## Polar metabolites of human iPSC-derived neural progenitor cells, HILIC positive mode

Neural progenitor cells were derived from induced pluripotent stem cells of typically developing males. The stem cells were first formed into embryoid bodies under dual SMAD inhibition, then neural rosettes were selected and expanded as progenitors. These cells are the controls in a study of fragile X syndrome, which is caused by a repeat expansion that silences FMR1 and so eliminates its encoded RNA-binding protein FMRP. Polar metabolites were extracted with cold methanol and measured by hydrophilic-interaction chromatography with positive-ion mass spectrometry.

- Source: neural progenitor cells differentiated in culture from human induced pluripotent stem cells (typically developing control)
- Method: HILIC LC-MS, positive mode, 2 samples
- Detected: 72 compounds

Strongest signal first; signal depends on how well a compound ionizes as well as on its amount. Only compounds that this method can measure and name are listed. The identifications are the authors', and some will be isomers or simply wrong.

Rank	Molecule
1	Phosphocholine
2	Creatine
3	Glutamine
4	Proline
5	Pantothenic acid
6	Glutathione
7	3-Dehydroxycarnitine
8	CAR 2:0
9	Phenylalanine
10	Carnitine
11	Allothreonine or Homoserine or Threonine
12	Sarcosine
13	D-Alanine
14	Alanine
15	beta-Alanine
16	Leucine
17	Phosphoethanolamine
18	Lysine
19	Isoleucine
20	3-Aminoisobutanoic acid
21	Tyrosine
22	Glutathione disulfide
23	Cystathionine
24	Methionine
25	Nicotinamide
26	NAD+
27	Valine or Betaine
28	Asparagine
29	Guanidoacetic acid
30	Ornithine
31	Acetylcholine
32	Creatinine
33	Hypotaurine
34	Serine
35	Adenine
36	Argininosuccinic acid
37	Tryptophan
38	4-Guanidinobutanoic acid
39	Glycine
40	N-Methylalanine
41	CDP-choline
42	Dimethylarginine
43	1-Methylnicotinamide
44	Biotin
45	Pyridoxal
46	5'-Methylthioadenosine
47	Choline
48	Taurine
49	Thiamine
50	S-Adenosylmethionine
51	N-Acetylneuraminic acid
52	cis-4-Hydroxy-D-proline
53	5-Aminolevulinic acid
54	S-Adenosylhomocysteine
55	Citrulline
56	2-Aminoadipic acid
57	Guanine
58	Cytidine
59	Anserine
60	Dihydrouracil
61	Mannosamine
62	Glucosamine
63	5-Aminopentanoic acid
64	Dethiobiotin
65	Carnosine
66	N-Acetylgalactosamine
67	N-Acetylasparagine
68	N-Acetylserotonin
69	N-Acetylglucosamine
70	NADP+
71	Kynurenine
72	FAD

Phosphocholine leads the list, ahead of creatine, glutamine and proline, which fits proliferating cells that make membrane phosphatidylcholine through the choline kinase pathway. Glutathione and carnitine species are also prominent. Signal strength depends on how well each compound ionizes, so ranks between different metabolites are only approximate.